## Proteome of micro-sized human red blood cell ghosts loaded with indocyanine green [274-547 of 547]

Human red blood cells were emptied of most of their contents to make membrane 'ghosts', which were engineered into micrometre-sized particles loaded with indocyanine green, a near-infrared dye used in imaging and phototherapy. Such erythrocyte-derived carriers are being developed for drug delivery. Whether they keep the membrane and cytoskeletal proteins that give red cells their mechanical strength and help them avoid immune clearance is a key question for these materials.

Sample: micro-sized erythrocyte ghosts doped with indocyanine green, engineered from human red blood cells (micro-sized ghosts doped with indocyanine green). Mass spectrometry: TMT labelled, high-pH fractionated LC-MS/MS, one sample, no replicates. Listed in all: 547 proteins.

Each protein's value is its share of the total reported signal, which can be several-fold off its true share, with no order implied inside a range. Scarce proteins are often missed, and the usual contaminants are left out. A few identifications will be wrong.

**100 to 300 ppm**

| Gene name | Description |
| --- | --- |
| ABHD16A | Phosphatidylserine lipase ABHD16A |
| ACHE | Acetylcholinesterase |
| ACSL6 | Long-chain-fatty-acid--CoA ligase 6 |
| ACTR1B | Beta-centractin |
| ADSL | Adenylosuccinate lyase |
| ANXA2 | Annexin A2 |
| APMAP | Adipocyte plasma membrane-associated protein |
| APOH | Beta-2-glycoprotein 1 |
| ARL6IP5 | PRA1 family protein 3 |
| ART4 | Ecto-ADP-ribosyltransferase 4 |
| ATP2A3 | Sarcoplasmic/endoplasmic reticulum calcium ATPase 3 |
| ATP5PF | ATP synthase-coupling factor 6, mitochondrial |
| ATP6V1E1 | V-type proton ATPase subunit E 1 |
| ATP7A | Copper-transporting ATPase 1 |
| BCAP29 | B-cell receptor-associated protein 29 |
| C4B | Complement C4-B |
| CALU | Calumenin |
| CAPNS1 | Calpain small subunit 1 |
| CAPZB | F-actin-capping protein subunit beta |
| CAVIN2 | Caveolae-associated protein 2 |
| CCS | Copper chaperone for superoxide dismutase |
| CD36 | Platelet glycoprotein 4 |
| CD55 | Complement decay-accelerating factor |
| CHMP4B | Charged multivesicular body protein 4b |
| COPS2 | COP9 signalosome complex subunit 2 |
| COPS8 | COP9 signalosome complex subunit 8 |
| COX7A2 | Cytochrome c oxidase subunit 7A2, mitochondrial |
| CYBB | NADPH oxidase 2 |
| DCTN1 | Dynactin subunit 1 |
| DCTN2 | Dynactin subunit 2 |
| FBXO7 | F-box only protein 7 |
| FCGR3A | Low affinity immunoglobulin gamma Fc region receptor III-A |
| FERMT3 | Fermitin family homolog 3 |
| GDE1 | Glycerophosphodiester phosphodiesterase 1 |
| GMPR | GMP reductase 1 |
| GNAI3 | Guanine nucleotide-binding protein G(i) subunit alpha-3 |
| GP9 | Platelet glycoprotein IX |
| GPD2 | Glycerol-3-phosphate dehydrogenase, mitochondrial |
| GPS1 | COP9 signalosome complex subunit 1 |
| GSTO1 | Glutathione S-transferase omega-1 |
| H2AC6 | Histone H2A type 1-C |
| HK1 | Hexokinase-1 |
| HLA-B | HLA class I histocompatibility antigen, B alpha chain |
| HSD17B12 | Very-long-chain 3-oxoacyl-CoA reductase |
| IDH2 | Isocitrate dehydrogenase [NADP], mitochondrial |
| ILK | Integrin-linked protein kinase |
| IPO5 | Importin-5 |
| ITGB1 | Integrin beta-1 |
| MAOB | Amine oxidase [flavin-containing] B |
| MDH2 | Malate dehydrogenase, mitochondrial |
| NAP1L1 | Nucleosome assembly protein 1-like 1 |
| NAPA | Alpha-soluble NSF attachment protein |
| NRAS | GTPase NRas |
| NSF | Vesicle-fusing ATPase |
| OXSR1 | Serine/threonine-protein kinase OSR1 |
| PAICS | Bifunctional phosphoribosylaminoimidazole carboxylase/phosphoribosylaminoimidazole succinocarboxamide synthetase |
| PDIA4 | Protein disulfide-isomerase |
| PDIA6 | Protein disulfide-isomerase A6 |
| PF4V1 | Platelet factor 4 variant |
| PGAM1 | Phosphoglycerate mutase 1 |
| PHB1 | Prohibitin 1 |
| PLEK | Pleckstrin |
| PLSCR1 | Phospholipid scramblase 1 |
| PPP2CA | Serine/threonine-protein phosphatase 2A catalytic subunit alpha isoform |
| PRKAR1A | cAMP-dependent protein kinase type I-alpha regulatory subunit |
| PRPS1 | Ribose-phosphate pyrophosphokinase |
| PRPSAP2 | Phosphoribosyl pyrophosphate synthase-associated protein 2 |
| PSMB2 | Proteasome subunit beta type-2 |
| PSMC6 | 26S proteasome regulatory subunit 10B |
| PSMD12 | 26S proteasome non-ATPase regulatory subunit 12 |
| PSMD2 | 26S proteasome non-ATPase regulatory subunit 2 |
| RALB | Ras-related protein Ral-B |
| RNH1 | Ribonuclease inhibitor |
| RP2 | Protein XRP2 |
| S100A4 | Protein S100-A4 |
| SEC22B | Vesicle-trafficking protein SEC22b |
| SEC62 | Translocation protein SEC62 |
| SEMA7A | Semaphorin-7A |
| SH3BGRL3 | SH3 domain-binding glutamic acid-rich-like protein 3 |
| SKP1 | S-phase kinase-associated protein 1 |
| SLC16A1 | Monocarboxylate transporter 1 |
| SLC25A6 | ADP/ATP translocase 3 |
| SLC29A1 | Equilibrative nucleoside transporter 1 |
| SLC30A1 | Proton-coupled zinc antiporter SLC30A1 |
| SLC40A1 | Ferroportin |
| STOML3 | Stomatin-like protein 3 |
| STX4 | Syntaxin-4 |
| STX7 | Syntaxin-7 |
| TBC1D24 | TBC1 domain family member 24 |
| TF | Serotransferrin |
| TMED7 | Transmembrane emp24 domain-containing protein 7 |
| TMX1 | Thioredoxin-related transmembrane protein 1 |
| TPI1 | Triosephosphate isomerase |
| TSN | Translin |
| TUBA1C | Tubulin alpha chain |
| UBA1 | Ubiquitin-like modifier-activating enzyme 1 |
| UBE2O | (E3-independent) E2 ubiquitin-conjugating enzyme |
| UQCRB | Cytochrome b-c1 complex subunit 7 |
| UQCRC2 | Cytochrome b-c1 complex subunit 2, mitochondrial |
| USP14 | Ubiquitin carboxyl-terminal hydrolase 14 |
| VDAC3 | Non-selective voltage-gated ion channel VDAC3 |
| VTN | Vitronectin |
| VWF | von Willebrand factor |
| XPO7 | Exportin-7 |

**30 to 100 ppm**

| Gene | Description |
| --- | --- |
| A0A3B3ISV5 | Leucine-rich repeat-containing protein 57 |
| ABCC1 | Multidrug resistance-associated protein 1 |
| ACSL4 | Long-chain-fatty-acid--CoA ligase 4 |
| ACTR3 | Actin-related protein 3 |
| ANXA7 | Annexin A7 |
| ATIC | Bifunctional purine biosynthesis protein ATIC |
| ATP11C | Phospholipid-transporting ATPase IG |
| ATP2A2 | Sarcoplasmic/endoplasmic reticulum calcium ATPase 2 |
| ATP5PO | ATP synthase peripheral stalk subunit OSCP, mitochondrial |
| ATP6V0A1 | V-type proton ATPase 116 kDa subunit a 1 |
| ATP6V0D1 | V-type proton ATPase subunit |
| C2CD2L | Phospholipid transfer protein C2CD2L |
| CAPZA1 | F-actin-capping protein subunit alpha-1 |
| CAPZA2 | F-actin-capping protein subunit alpha-2 |
| CHCHD3 | MICOS complex subunit |
| CHID1 | Chitinase domain-containing protein 1 |
| CHMP6 | Charged multivesicular body protein 6 |
| CLU | Clusterin |
| CNRIP1 | CB1 cannabinoid receptor-interacting protein 1 |
| CORO1A | Coronin-1A |
| CPT1A | Carnitine O-palmitoyltransferase 1, liver isoform |
| CSNK1A1 | Casein kinase I isoform alpha |
| CXADR | Coxsackievirus and adenovirus receptor |
| DEFA1 | Neutrophil defensin 1 |
| DNAJB11 | DnaJ homolog subfamily B member 11 |
| DNM2 | Dynamin-2 |
| EHBP1L1 | EH domain-binding protein 1-like protein 1 |
| EIF2S3 | Eukaryotic translation initiation factor 2 subunit 3 |
| EIF3J | Eukaryotic translation initiation factor 3 subunit J |
| EPB41L2 | Band 4.1-like protein 2 |
| EPB41L3 | Band 4.1-like protein 3 |
| ERLIN2 | Erlin-2 |
| F13A1 | Coagulation factor XIII A chain |
| F8W031 | DUF3456 domain-containing protein |
| FCER1G | High affinity immunoglobulin epsilon receptor subunit gamma |
| GCLM | Glutamate--cysteine ligase regulatory subunit |
| GET3 | ATPase GET3 |
| GP1BA | Platelet glycoprotein Ib alpha chain |
| GPX1 | Glutathione peroxidase 1 |
| GPX4 | Glutathione peroxidase |
| GRK6 | G protein-coupled receptor kinase 6 |
| GSS | Glutathione synthetase |
| H3BN98 | 40S ribosomal protein S15a |
| HADHA | Trifunctional enzyme subunit alpha, mitochondrial |
| HADHB | Trifunctional enzyme subunit beta, mitochondrial |
| HMBS | Porphobilinogen deaminase |
| HPSE | Heparanase |
| HSPA9 | Stress-70 protein, mitochondrial |
| ICAM3 | Intercellular adhesion molecule 3 |
| IGHG3 | Immunoglobulin heavy constant gamma 3 |
| IST1 | IST1 homolog |
| ITGA2 | Integrin alpha-2 |
| KCNN4 | Intermediate conductance calcium-activated potassium channel protein 4 |
| LDHA | L-lactate dehydrogenase A chain |
| LIN7C | Protein lin-7 homolog C |
| LMAN2 | Vesicular integral-membrane protein VIP36 |
| LRRC59 | Leucine-rich repeat-containing protein 59 |
| LTBP1 | Latent-transforming growth factor beta-binding protein 1 |
| MACROH2A1 | Core histone macro-H2A.1 |
| MBLAC2 | Acyl-coenzyme A thioesterase MBLAC2 |
| MDH1 | Malate dehydrogenase, cytoplasmic |
| MTHFD1 | C-1-tetrahydrofolate synthase, cytoplasmic |
| MYH10 | Myosin-10 |
| MYL9 | Myosin regulatory light polypeptide 9 |
| NBAS | NBAS subunit of NRZ tethering complex |
| NCSTN | Nicastrin |
| NUCB2 | Nucleobindin 2, isoform CRA_b |
| OPTN | Optineurin |
| OSBP2 | Oxysterol-binding protein 2 |
| PARVB | Beta-parvin |
| PDCD6IP | Programmed cell death 6-interacting protein |
| PGK1 | Phosphoglycerate kinase 1 |
| PGRMC2 | Membrane-associated progesterone receptor component 2 |
| PI4K2A | Phosphatidylinositol 4-kinase type 2-alpha |
| POTEJ | POTE ankyrin domain family member J |
| PRDX4 | Peroxiredoxin-4 |
| PRMT5 | Protein arginine N-methyltransferase 5 |
| PSMB3 | Proteasome subunit beta type-3 |
| PSMC5 | 26S proteasome regulatory subunit 8 |
| PSMD10 | 26S proteasome non-ATPase regulatory subunit 10 |
| PSMD13 | 26S proteasome non-ATPase regulatory subunit 13 |
| PSMD5 | 26S proteasome non-ATPase regulatory subunit 5 |
| PSMD7 | 26S proteasome non-ATPase regulatory subunit 7 |
| PSMF1 | Proteasome inhibitor PI31 subunit |
| PTGS1 | Prostaglandin G/H synthase 1 |
| PTPRJ | Receptor-type tyrosine-protein phosphatase eta |
| RAB1B | Ras-related protein Rab-1B |
| RAB21 | Ras-related protein Rab-21 |
| RAB27B | Ras-related protein Rab-27B |
| RAB5B | Ras-related protein Rab-5B |
| RAB5C | Ras-related protein Rab-5C |
| RDH11 | Retinol dehydrogenase 11 |
| SELENBP1 | Methanethiol oxidase |
| SERPINH1 | Serpin H1 |
| SFXN1 | Sideroflexin-1 |
| SLC14A1 | Urea transporter 1 |
| SLC25A3 | Solute carrier family 25 member 3 |
| SQOR | Sulfide:quinone oxidoreductase, mitochondrial |
| STX11 | Syntaxin-11 |
| STXBP3 | Syntaxin-binding protein 3 |
| SYTL4 | Synaptotagmin-like protein 4 |
| TAPBP | Tapasin |
| THEM6 | Protein THEM6 |
| TMED2 | Transmembrane emp24 domain-containing protein 2 |
| TMEM109 | Voltage-gated monoatomic cation channel TMEM109 |
| TUFM | Elongation factor Tu, mitochondrial |
| UGP2 | UTP--glucose-1-phosphate uridylyltransferase |
| UQCRC1 | Cytochrome b-c1 complex subunit 1, mitochondrial |
| UQCRFS1P1 | Putative cytochrome b-c1 complex subunit Rieske-like protein 1 |
| UQCRQ | Cytochrome b-c1 complex subunit 8 |
| USE1 | Vesicle transport protein USE1 |
| USP15 | Ubiquitin carboxyl-terminal hydrolase 15 |
| USP9X | Ubiquitin carboxyl-terminal hydrolase 9X |
| VAPB | Vesicle-associated membrane protein-associated protein B/C |
| VDAC2 | Non-selective voltage-gated ion channel VDAC2 |
| WNK1 | Serine/threonine-protein kinase WNK1 |
| XK | Endoplasmic reticulum membrane adapter protein XK |
| YWHAH | 14-3-3 protein eta |

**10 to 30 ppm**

| Gene | Description |
| --- | --- |
| ACTG1 | Actin, cytoplasmic 2 |
| ALDH3B1 | Aldehyde dehydrogenase family 3 member B1 |
| ALOX12 | Polyunsaturated fatty acid lipoxygenase ALOX12 |
| AP2A2 | AP-2 complex subunit alpha-2 |
| ATP11B | Phospholipid-transporting ATPase IF |
| ATP5IF1 | ATPase inhibitor, mitochondrial |
| ATP6V1A | V-type proton ATPase catalytic subunit A |
| BNIP1 | Vesicle transport protein SEC20 |
| CD177 | CD177 antigen |
| CD99 | CD99 antigen |
| CIB1 | Calcium and integrin-binding protein 1 |
| COPS6 | COP9 signalosome complex subunit 6 |
| COX6B1 | Cytochrome c oxidase subunit 6B1 |
| CR1 | Complement receptor type 1 |
| CS | Citrate synthase, mitochondrial |
| DCUN1D1 | DCN1-like protein 1 |
| DDOST | Dolichyl-diphosphooligosaccharide--protein glycosyltransferase 48 kDa subunit |
| ERLIN1 | Erlin-1 |
| ETFA | Electron transfer flavoprotein subunit alpha, mitochondrial |
| GAPVD1 | GTPase-activating protein and VPS9 domain-containing protein 1 |
| GNAZ | Guanine nucleotide-binding protein G(z) subunit alpha |
| HUWE1 | E3 ubiquitin-protein ligase HUWE1 |
| ITGAM | Integrin alpha-M |
| MNDA | Myeloid cell nuclear differentiation antigen |
| NDUFA7 | NADH dehydrogenase [ubiquinone] 1 alpha subcomplex subunit 7 |
| NEDD4L | E3 ubiquitin-protein ligase NEDD4-like |
| NF2 | Merlin |
| NUCB1 | Nucleobindin-1 |
| PA2G4 | Proliferation-associated protein 2G4 |
| PFKM | ATP-dependent 6-phosphofructokinase |
| PFN1 | Profilin-1 |
| PHB2 | Prohibitin-2 |
| PRNP | Major prion protein |
| PRRC1 | Protein PRRC1 |
| PSAP | Prosaposin |
| RAB11B | Ras-related protein Rab-11B |
| RAP2A | Ras-related protein Rap-2a |
| RASA3 | Ras GTPase-activating protein 3 |
| RTN3 | Reticulon-3 |
| SOD2 | Superoxide dismutase [Mn], mitochondrial |
| SSR4 | Translocon-associated protein subunit delta |
| STAM | Signal transducing adapter molecule 1 |
| STXBP2 | Syntaxin-binding protein 2 |
| TBXAS1 | Thromboxane-A synthase |
| UBR4 | E3 ubiquitin-protein ligase UBR4 |
| VDAC1 | Non-selective voltage-gated ion channel VDAC1 |
| YWHAQ | 14-3-3 protein theta |

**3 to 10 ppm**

| Gene | Description |
| --- | --- |
| ACSL3 | Fatty acid CoA ligase Acsl3 |
| CYB5B | Cytochrome b5 type B |
| IMMT | MICOS complex subunit MIC60 |
| ITGA6 | Integrin alpha-6 |
| PLSCR4 | Phospholipid scramblase 4 |